== Pde8a Phosphodiesterase, Rattus norvegicus ==

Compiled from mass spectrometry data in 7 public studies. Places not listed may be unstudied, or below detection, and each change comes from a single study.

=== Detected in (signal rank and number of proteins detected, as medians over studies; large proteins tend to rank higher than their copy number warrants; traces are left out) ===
* kidney tubules — rank 3500 of 5900 (1 study)
* glomerulus — rank 3600 of 6200 (1 study)
* cerebellar white matter — rank 3200 of 4900 (1 study)
* neurointermediate lobe of pituitary — rank 4800 of 7800 (1 study)
* kidney — rank 4800 of 7600 (2 studies, 4600 to 5000)

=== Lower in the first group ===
* membrane-enriched fraction of rat L6 myoblast cell line differentiated into myotubes | 3 days of differentiation vs undifferentiated myoblasts | 1.4× (n=3)
* membrane-enriched fraction of rat L6 myoblast cell line differentiated into myotubes | 7-day myotubes vs undifferentiated myoblasts | 1.5× (n=3)

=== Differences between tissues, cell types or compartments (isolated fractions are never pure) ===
* Rattus norvegicus INS-1E cells | nucleus vs total lysate | 11× higher (n=3)